Triticum aestivum LOC542992 – Glutathione S-transferase

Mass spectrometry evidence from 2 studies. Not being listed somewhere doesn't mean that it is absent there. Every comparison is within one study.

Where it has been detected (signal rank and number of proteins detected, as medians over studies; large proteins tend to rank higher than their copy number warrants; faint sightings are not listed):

- root [#79 of 6100 (1 study)]
- leaf [#960 of 4100 (1 study)]

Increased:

- leaves of hydroponically grown wheat seedlings (cultivar Leningradskaya 6) | drought (20% PEG-6000, 8 days) vs control | 1.3× (n=3)